Title: Chlorocebus sabaeus NLE1, Notchless homolog 1

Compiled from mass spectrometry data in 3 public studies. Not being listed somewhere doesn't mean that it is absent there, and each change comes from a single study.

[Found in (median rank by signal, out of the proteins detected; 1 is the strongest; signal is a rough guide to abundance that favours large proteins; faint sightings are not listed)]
* COS-7 cells [#2100 of 7900 (1 study)]
* Vero E6 cells [#2500 of 6100 (1 study)]
* Vero E6 cells (Chlorocebus sabaeus with Severe acute respiratory syndrome coronavirus 2) [#2400 of 5300 (2 studies, 2300 to 2500)]